Rattus norvegicus Dhrs4 (Dehydrogenase/reductase SDR family member 4) [Q8VID1]

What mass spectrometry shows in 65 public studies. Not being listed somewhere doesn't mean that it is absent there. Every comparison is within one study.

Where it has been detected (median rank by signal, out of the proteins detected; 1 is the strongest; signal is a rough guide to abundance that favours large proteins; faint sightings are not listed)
kidney tubules; rank 180 of 5900 (1 study)
glomerulus; rank 260 of 6200 (1 study)
right ventricle; rank 290 of 3200 (2 studies, 190 to 380)
left ventricle; rank 460 of 5400 (1 study)
kidney; rank 430 of 4000 (6 studies, 370 to 840)
heart left ventricle; rank 410 of 3300 (5 studies, 330 to 720)
heart; rank 400 of 2100 (14 studies, middle half 270 to 520)
liver; rank 500 of 3300 (13 studies, middle half 440 to 660)
atrial cardiomyocytes; rank 680 of 4400 (1 study)
heart ventricle; rank 500 of 2100 (1 study)
primary hepatocytes; rank 580 of 2200 (1 study)
right atrium; rank 1100 of 5700 (1 study)
left atrium; rank 1100 of 5600 (1 study)
liver microtissues; rank 420 of 880 (1 study)
submandibular gland; rank 1100 of 4700 (1 study)
prostate; rank 1000 of 3900 (1 study)
bone marrow mesenchymal stromal cells; rank 1700 of 7300 (1 study)
cardiomyocytes; rank 1500 of 4000 (3 studies, 700 to 1900)
skeletal muscle; rank 1200 of 1700 (1 study)
brain; rank 2100 of 5500 (2 studies, 1400 to 2900)
spinal cord; rank 2100 of 4900 (3 studies, 1400 to 2600)
colon; rank 1300 of 1800 (1 study)
cultured neuronal cells; rank 2400 of 6300 (1 study)
INS-1E cells; rank 3200 of 10000 (1 study)
testis; rank 1800 of 3000 (4 studies, 1700 to 3600)
cardiomyocyte-neuron co-culture; rank 1700 of 2500 (1 study)
spleen; rank 1800 of 2600 (1 study)
lateral septum; rank 2400 of 3800 (1 study)
astrocytes; rank 2400 of 3700 (1 study)
Sertoli cells; rank 2700 of 4400 (1 study)
thymus; rank 2600 of 3800 (1 study)
hippocampus; rank 4000 of 8500 (2 studies, 3700 to 4300)
medial amygdala; rank 3000 of 4500 (1 study)
cerebellar white matter; rank 3400 of 4900 (1 study)
neurointermediate lobe of pituitary; rank 4200 of 7400 (2 studies, 3900 to 4500)

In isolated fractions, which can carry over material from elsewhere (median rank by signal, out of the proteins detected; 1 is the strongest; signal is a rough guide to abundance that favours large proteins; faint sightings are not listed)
right ventricle, mitochondria; rank 340 of 2500 (1 study)
juxtamedullary renal cortex, depleted of abundant proteins; rank 350 of 1500 (1 study)
outer renal cortex, depleted of abundant proteins; rank 390 of 1500 (1 study)
INS-1E cells, nucleus; rank 1600 of 9300 (1 study)
INS-1E cells, membranes; rank 1800 of 9300 (1 study)

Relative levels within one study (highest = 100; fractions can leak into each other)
right ventricle 100, left ventricle 74, left atrium 22, right atrium 17
liver 100, heart 88, kidney 86, skeletal muscle 9, down to brain 3
kidney 100, testis 6, lung 5, skeletal muscle 4
fractions of INS-1E cells: nucleus 100, membranes 67, whole 32

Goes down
angiotumoroid (tumor cells plus microvascular fragments) vs tumor cell spheroid [angiotumoroids of primary rat breast tumor cells co-cultured with adipose-derived microvascular fragments in low-attachment culture vs spheroids of primary rat breast tumor cells grown in low-attachment culture]: 1.9× (n=4)
myocardial infarction vs sham operation, 15 days after operation [heart tissue of rats]: 1.6× (n=3)

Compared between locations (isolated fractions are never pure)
brain vs liver [Rattus norvegicus]: 9.9× lower (n=3)
defect callus with scaffold vs contralateral bone, diabetic rats, 21 days [femoral bone tissue of rats]: 1.4× higher (n=4)
membrane fraction vs total lysate [Rattus norvegicus INS-1E cells]: 1.8× higher (n=3)
nucleus vs total lysate [Rattus norvegicus INS-1E cells]: 3× higher (n=3)
kidney vs lung [Rattus norvegicus]: 30× higher (n=8, technical repeats)
tubules vs glomeruli, after ex vivo perifusion [Rattus norvegicus]: 2.1× higher (n=3)
left atrium vs left ventricle [heart tissue of rats]: 3.3× lower (n=3)
liver vs brain [Rattus norvegicus]: 18× higher (n=8, technical repeats)
lung vs kidney [Rattus norvegicus]: 20× lower (n=4)
right atrium vs right ventricle [heart tissue of rats]: 5.1× lower (n=3)
skeletal muscle vs heart [Rattus norvegicus]: 8.6× lower (n=8, technical repeats)
leg muscle vs kidney [Rattus norvegicus]: 20× lower (n=4)
testis vs liver, both fresh frozen [Rattus norvegicus]: 6.2× lower (n=4)
testis vs kidney [Rattus norvegicus]: 17× lower (n=4)
testis vs liver [Rattus norvegicus]: 5.5× lower (n=3)